Caenorhabditis elegans clec-56 C-type LECtin

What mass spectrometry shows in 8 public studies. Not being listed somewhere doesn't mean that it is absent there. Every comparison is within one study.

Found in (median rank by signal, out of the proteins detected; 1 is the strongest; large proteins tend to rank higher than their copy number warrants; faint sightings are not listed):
* whole body | no. 1900 of 5200 (2 studies, 1700 to 2100)
* young adult | no. 3000 of 5200 (2 studies, 2700 to 3200)
* whole animal | no. 3300 of 5000 (3 studies, 2200 to 4200)

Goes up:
* day 15 vs day 1 of adulthood, wild type [whole adult C. elegans worms]: 3.8x (n=4)

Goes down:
* ufd-3 mutant vs wild type [whole Caenorhabditis elegans worms]: 1.6x (n=3)